Title: XP_005665516.1, cytochrome b-c1 complex subunit 6, mitochondrial isoform X1 in Sus scrofa

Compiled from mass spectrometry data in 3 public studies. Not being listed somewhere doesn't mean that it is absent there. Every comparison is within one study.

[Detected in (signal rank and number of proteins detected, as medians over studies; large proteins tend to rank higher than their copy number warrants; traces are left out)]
  heart	#220 of 1300 (2 studies, 150 to 290)
  biceps femoris muscle	#200 of 910 (1 study)
  skeletal muscle	#290 of 1800 (2 studies, 280 to 300)
  triceps brachii muscle	#370 of 950 (1 study)
  muscle satellite cells	#800 of 2700 (1 study)
  skeletal muscle (thigh)	#700 of 1700 (1 study)
  skeletal muscle (upper arm)	#800 of 1600 (1 study)

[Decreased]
  DMD exon 52 deletion vs wild type, younger than 1 week — skeletal muscle of domestic pigs — 2.2× (n=4)